## timm-17B.1 (Probable mitochondrial import inner membrane translocase subunit tim-17B.1) in Caenorhabditis elegans

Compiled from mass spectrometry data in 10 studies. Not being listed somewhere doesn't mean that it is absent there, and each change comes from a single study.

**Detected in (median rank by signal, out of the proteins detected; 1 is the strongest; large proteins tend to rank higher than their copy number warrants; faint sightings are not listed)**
whole organism: no. 1400 of 5100 (3 studies, 1100 to 3100)
gonad: no. 1400 of 2500 (1 study)
larva: no. 1600 of 3300 (1 study)
intestine: no. 1500 of 2200 (1 study)
whole animal: no. 3100 of 6000 (1 study)
whole body: no. 3100 of 5200 (3 studies, 1600 to 3200)
young adult: no. 3200 of 4900 (1 study)

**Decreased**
adult day 12 vs adult day 2, both control RNAi [whole adult Caenorhabditis elegans worms fed E. coli HT115]: 1.7× (n=5)

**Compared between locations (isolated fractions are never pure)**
gonad vs intestine [Caenorhabditis elegans]: 6.7× higher (n=3)